**CG5991 – CG5991, isoform A in Drosophila melanogaster**

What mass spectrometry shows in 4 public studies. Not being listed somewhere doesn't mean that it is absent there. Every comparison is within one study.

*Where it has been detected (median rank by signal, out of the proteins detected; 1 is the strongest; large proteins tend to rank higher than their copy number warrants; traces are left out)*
  S2R+ cells [no. 1400 of 4200 (1 study)]
  whole body [no. 1900 of 3100 (1 study)]

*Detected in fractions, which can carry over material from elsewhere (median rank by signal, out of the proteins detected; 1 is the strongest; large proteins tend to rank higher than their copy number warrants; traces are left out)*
  S2 cells, lipid droplets [no. 730 of 4100 (1 study)]

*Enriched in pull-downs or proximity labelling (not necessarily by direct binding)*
  Golgi Mgat2-TurboID vs cytosolic V5-TurboID labeling, in NeutrAvidin pull-downs of biotinylated proteins from fat body of Drosophila melanogaster larvae 6 h after wing imaginal disc ablation: 2.3× (n=3)